== Uncharacterized protein (TGFBR3), Bos taurus ==

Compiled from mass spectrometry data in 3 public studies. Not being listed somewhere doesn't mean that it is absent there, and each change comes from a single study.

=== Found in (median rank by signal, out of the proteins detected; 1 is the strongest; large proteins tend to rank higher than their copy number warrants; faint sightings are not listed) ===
* testis	#1500 of 4400 (1 study)
* anterior pituitary	#1400 of 3800 (1 study)
* arcuate nucleus	#2900 of 4300 (1 study)